**Bacillus subtilis yfhJ, Uncharacterized protein YfhJ**

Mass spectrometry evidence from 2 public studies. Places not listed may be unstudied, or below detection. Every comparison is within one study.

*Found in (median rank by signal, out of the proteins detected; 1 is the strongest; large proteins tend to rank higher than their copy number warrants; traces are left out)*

* cultured cells: rank 1000 of 1700 (2 studies, 860 to 1200)

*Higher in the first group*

* Bacillus subtilis PY79 wild-type cells | 3% ethanol (60 min) vs untreated | 1.6× (n=3)
* Bacillus subtilis PY79 cells with clean deletion of rsbRA-rsbS and all other stressosome components | 3% ethanol (60 min) vs untreated, in stressosome deletion strain | 5× (n=3)
* Bacillus subtilis PY79 cells with stop codons in rsbRA and rsbS and deletion of other stressosome components | 3% ethanol (60 min) vs untreated, in rsbRA/rsbS stop-codon strain | 4.7× (n=3)